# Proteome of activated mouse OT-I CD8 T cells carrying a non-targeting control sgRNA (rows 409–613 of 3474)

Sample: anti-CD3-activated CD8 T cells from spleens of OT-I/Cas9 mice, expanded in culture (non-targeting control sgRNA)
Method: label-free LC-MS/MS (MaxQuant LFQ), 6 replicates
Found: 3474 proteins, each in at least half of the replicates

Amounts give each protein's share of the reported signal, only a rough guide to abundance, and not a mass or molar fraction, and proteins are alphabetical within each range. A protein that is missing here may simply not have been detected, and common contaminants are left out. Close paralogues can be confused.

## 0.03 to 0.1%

| gene | protein name |
| --- | --- |
| Abcf1 | ATP-binding cassette sub-family F member 1 |
| Acadl | Long-chain specific acyl-CoA dehydrogenase, mitochondrial |
| Acat1 | Acetyl-CoA acetyltransferase, mitochondrial |
| Aco2 | Aconitate hydratase, mitochondrial |
| Acot7 | Cytosolic acyl coenzyme A thioester hydrolase |
| Acsl4 | Long-chain-fatty-acid--CoA ligase 4 |
| Ada | Adenosine deaminase |
| Ahcy | Adenosylhomocysteinase |
| Akr1b1 | Aldo-keto reductase family 1 member B1 |
| Aldh9a1 | 4-trimethylaminobutyraldehyde dehydrogenase |
| Alyref | THO complex subunit 4 |
| Anp32e | Acidic leucine-rich nuclear phosphoprotein 32 family member E |
| Anxa1 | Annexin A1 |
| Aprt | Adenine phosphoribosyltransferase |
| Arpc2 | Actin-related protein 2/3 complex subunit 2 |
| Arpp19 | cAMP-regulated phosphoprotein 19 |
| Atic | Bifunctional purine biosynthesis protein ATIC |
| Atp11b | Phospholipid-transporting ATPase IF |
| Atp1a1 | Sodium/potassium-transporting ATPase subunit alpha-1 |
| Atp5f1e | ATP synthase F(1) complex subunit epsilon, mitochondrial |
| Atp5mf | ATP synthase F(0) complex subunit f, mitochondrial |
| Atp5pf | ATP synthase peripheral stalk subunit F6, mitochondrial |
| Bax | Apoptosis regulator BAX |
| Bcap31 | B-cell receptor-associated protein 31 |
| Bclaf1 | Bcl-2-associated transcription factor 1 |
| Bicra | BRD4-interacting chromatin-remodeling complex-associated protein |
| Bsg | Basigin |
| Bzw2 | eIF5-mimic protein 1 |
| Capn2 | Calpain-2 catalytic subunit |
| Caprin1 | Caprin-1 |
| Cdc37 | Hsp90 co-chaperone Cdc37 |
| Chmp4b | Charged multivesicular body protein 4b |
| Cnpy2 | Protein canopy homolog 2 |
| Coq6 | Ubiquinone biosynthesis monooxygenase COQ6, mitochondrial |
| Coro1c | Coronin-1C |
| Cox4i1 | Cytochrome c oxidase subunit 4 isoform 1, mitochondrial |
| Cox5b | Cytochrome c oxidase subunit 5B, mitochondrial |
| Cox6a1 | Cytochrome c oxidase subunit 6A1, mitochondrial |
| Cox6c | Cytochrome c oxidase subunit 6C |
| Cox7a2 | Cytochrome c oxidase subunit 7A2, mitochondrial |
| Cox7c | Cytochrome c oxidase subunit 7C, mitochondrial |
| Crocc | Rootletin |
| Cs | Citrate synthase, mitochondrial |
| Cyrib | CYFIP-related Rac1 interactor B |
| Dars1 | Aspartate--tRNA ligase, cytoplasmic |
| Dazap1 | DAZ-associated protein 1 |
| Ddx17 | Probable ATP-dependent RNA helicase DDX17 |
| Def6 | Differentially expressed in FDCP 6 |
| Dlst | Dihydrolipoyllysine-residue succinyltransferase component of 2-oxoglutarate dehydrogenase complex, mitochondrial |
| Dnaja2 | DnaJ homolog subfamily A member 2 |
| Dock8 | Dedicator of cytokinesis protein 8 |
| Eftud2 | 116 kDa U5 small nuclear ribonucleoprotein component |
| Eif1ax | Eukaryotic translation initiation factor 1A, X-chromosomal |
| Eif3a | Eukaryotic translation initiation factor 3 subunit A |
| Eif3d | Eukaryotic translation initiation factor 3 subunit D |
| Eif3g | Eukaryotic translation initiation factor 3 subunit G |
| Eif3h | Eukaryotic translation initiation factor 3 subunit H |
| Eif4a3 | Eukaryotic initiation factor 4A-III |
| Eif4b | Eukaryotic translation initiation factor 4B |
| Eif4e | Eukaryotic translation initiation factor 4E |
| Eif4g1 | Eukaryotic translation initiation factor 4 gamma 1 |
| Eif4h | Eukaryotic translation initiation factor 4H |
| Eif6 | Eukaryotic translation initiation factor 6 |
| Eprs1 | Bifunctional glutamate/proline--tRNA ligase |
| Esyt1 | Extended synaptotagmin-1 |
| Etfa | Electron transfer flavoprotein subunit alpha, mitochondrial |
| Etfb | Electron transfer flavoprotein subunit beta |
| Fam107b | Protein FAM107B |
| Farsb | Phenylalanine--tRNA ligase beta subunit |
| Fus | RNA-binding protein FUS |
| G3bp1 | Ras GTPase-activating protein-binding protein 1 |
| Gars1 | Glycine--tRNA ligase |
| Gart | Trifunctional purine biosynthetic protein adenosine-3 |
| Gdi2 | Rab GDP dissociation inhibitor beta |
| Gimap9 | GTPase IMAP family member 9 |
| Glud1 | Glutamate dehydrogenase 1, mitochondrial |
| Gmps | GMP synthase [glutamine-hydrolyzing] |
| Gnai2/Gnai1 | Guanine nucleotide-binding protein G(i) subunit alpha-2 |
| Grap2 | GRB2-related adaptor protein 2 |
| Gspt1 | Eukaryotic peptide chain release factor GTP-binding subunit ERF3A |
| Hadha | Trifunctional enzyme subunit alpha, mitochondrial |
| Hdac1 | Histone deacetylase 1 |
| Hdgf | Hepatoma-derived growth factor |
| Helz2 | 3'-5' exoribonuclease HELZ2 |
| Hk2 | Hexokinase-2 |
| Hmga1 | High mobility group protein HMG-I/HMG-Y |
| Hprt1 | Hypoxanthine-guanine phosphoribosyltransferase |
| Hyou1 | Hypoxia up-regulated protein 1 |
| Idh3a | Isocitrate dehydrogenase [NAD] subunit alpha, mitochondrial |
| Idi1 | Isopentenyl-diphosphate Delta-isomerase 1 |
| Immt | MICOS complex subunit Mic60 |
| Iqgap1 | Ras GTPase-activating-like protein IQGAP1 |
| Irf2bp2 | Interferon regulatory factor 2-binding protein 2 |
| Itgb2 | Integrin beta-2 |
| Jpt1 | Jupiter microtubule associated homolog 1 |
| Khdrbs1 | KH domain-containing, RNA-binding, signal transduction-associated protein 1 |
| Lasp1 | LIM and SH3 domain protein 1 |
| Lbr | Delta(14)-sterol reductase LBR |
| Mapre1 | Microtubule-associated protein RP/EB family member 1 |
| Marcks | Myristoylated alanine-rich C-kinase substrate |
| Mars1 | Methionine--tRNA ligase, cytoplasmic |
| Mat2a | S-adenosylmethionine synthase isoform type-2 |
| Matr3 | Matrin-3 |
| Mcm4 | DNA replication licensing factor MCM4 |
| Mcm6 | DNA replication licensing factor MCM6 |
| Mcm7 | DNA replication licensing factor MCM7 |
| Metap2 | Methionine aminopeptidase 2 |
| Mri1 | Methylthioribose-1-phosphate isomerase |
| Mtap | S-methyl-5'-thioadenosine phosphorylase |
| Mthfd1 | C-1-tetrahydrofolate synthase, cytoplasmic |
| Mthfd1l | Monofunctional C1-tetrahydrofolate synthase, mitochondrial |
| Mtpn | Myotrophin |
| Mydgf | Myeloid-derived growth factor |
| Nedd8 | Ubiquitin-like protein NEDD8 |
| Nop58 | Nucleolar protein 58 |
| Nsun2 | RNA cytosine C(5)-methyltransferase NSUN2 |
| Nudc | Nuclear migration protein nudC |
| Nudt5 | ADP-sugar pyrophosphatase |
| Ola1 | Obg-like ATPase 1 |
| Otulin | Ubiquitin thioesterase otulin |
| Paics | Bifunctional phosphoribosylaminoimidazole carboxylase/phosphoribosylaminoimidazole succinocarboxamide synthetase |
| Park7 | Parkinson disease protein 7 homolog |
| Parp1 | Poly [ADP-ribose] polymerase 1 |
| Pdcd6ip | Programmed cell death 6-interacting protein |
| Pebp1 | Phosphatidylethanolamine-binding protein 1 |
| Pgd | 6-phosphogluconate dehydrogenase, decarboxylating |
| Ppp2r5e | Serine/threonine-protein phosphatase 2A 56 kDa regulatory subunit epsilon isoform |
| Prdx5 | Peroxiredoxin-5, mitochondrial |
| Prdx6 | Peroxiredoxin-6 |
| Prpf19 | Pre-mRNA-processing factor 19 |
| Psma3 | Proteasome subunit alpha type-3 |
| Psmb10 | Proteasome subunit beta type-10 |
| Psmb4 | Proteasome subunit beta type-4 |
| Psmb6 | Proteasome subunit beta type-6 |
| Psmc2 | 26S proteasome regulatory subunit 7 |
| Psmc4 | 26S proteasome regulatory subunit 6B |
| Psmc5 | 26S proteasome regulatory subunit 8 |
| Psmc6 | 26S proteasome regulatory subunit 10B |
| Psmd4 | 26S proteasome non-ATPase regulatory subunit 4 |
| Psme2 | Proteasome activator complex subunit 2 |
| Ptges3 | Prostaglandin E synthase 3 |
| Rab11b/Rab11a | Ras-related protein Rab-11B |
| Rab1a | Ras-related protein Rab-1A |
| Rab7a | Ras-related protein Rab-7a |
| Rbbp7 | Histone-binding protein RBBP7 |
| Rbm14 | RNA-binding protein 14 |
| Rnh1 | Ribonuclease inhibitor |
| Rps29 | Small ribosomal subunit protein uS14 |
| Ruvbl1 | RuvB-like 1 |
| Ruvbl2 | RuvB-like 2 |
| S100a13 | Protein S100-A13 |
| Sae1 | SUMO-activating enzyme subunit 1 |
| Sarnp | SAP domain-containing ribonucleoprotein |
| Sde2 | Splicing regulator SDE2 |
| Septin1 | Septin-1 |
| Septin7 | Septin-7 |
| Sh3bgrl | Adapter Sh3bgrl |
| Snw1 | SNW domain-containing protein 1 |
| Sptan1 | Spectrin alpha chain, non-erythrocytic 1 |
| Srrm2 | Serine/arginine repetitive matrix protein 2 |
| Srsf5 | Serine/arginine-rich splicing factor 5 |
| St13 | Hsc70-interacting protein |
| Stat1 | Signal transducer and activator of transcription 1 |
| Stat3 | Signal transducer and activator of transcription 3 |
| Taldo1 | Transaldolase |
| Tapbp | Tapasin |
| Tcof1 | Treacle protein |
| Tecr | Very-long-chain enoyl-CoA reductase |
| Top2a | DNA topoisomerase 2-alpha |
| Tuba1a/Tuba3a | Tubulin alpha-1A chain |
| Ube2d2/Ube2d3 | Ubiquitin-conjugating enzyme E2 D2 |
| Ube2m | NEDD8-conjugating enzyme Ubc12 |
| Uqcrc1 | Cytochrome b-c1 complex subunit 1, mitochondrial |
| Uqcrc2 | Cytochrome b-c1 complex subunit 2, mitochondrial |
| Uso1 | General vesicular transport factor p115 |
| Vars1 | Valine--tRNA ligase |
| Vasp | Vasodilator-stimulated phosphoprotein |
| Wars1 | Tryptophan--tRNA ligase, cytoplasmic |

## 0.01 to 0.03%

| gene | description |
| --- | --- |
| Adh5 | Alcohol dehydrogenase class-3 |
| Adsl | Adenylosuccinate lyase |
| Arcn1 | Coatomer subunit delta |
| Atp5pb | ATP synthase peripheral stalk subunit b, mitochondrial |
| Cad | Multifunctional protein CAD |
| Ccar2 | Cell cycle and apoptosis regulator protein 2 |
| Cnn2 | Calponin-2 |
| Cox17 | Cytochrome c oxidase copper chaperone |
| Dctn1 | Dynactin subunit 1 |
| Ddt | D-dopachrome decarboxylase |
| G3bp2 | Ras GTPase-activating protein-binding protein 2 |
| Metap1 | Methionine aminopeptidase 1 |
| Mta2 | Metastasis-associated protein MTA2 |
| Pabpn1 | Polyadenylate-binding protein 2 |
| Plec | Plectin |
| Psmb1 | Proteasome subunit beta type-1 |
| Psmd11 | 26S proteasome non-ATPase regulatory subunit 11 |
| Rab1b | Ras-related protein Rab-1B |
| Raly | RNA-binding protein Raly |
| Ranbp2 | E3 SUMO-protein ligase RanBP2 |
| Rfc2 | Replication factor C subunit 2 |
| Sfxn1 | Sideroflexin-1 |
| Slc25a4 | ADP/ATP translocase 1 |
| Snrpa1 | U2 small nuclear ribonucleoprotein A' |
| Timm8a1 | Mitochondrial import inner membrane translocase subunit Tim8 A |
| Tra2b | Transformer-2 protein homolog beta |
| Trim28 | Transcription intermediary factor 1-beta |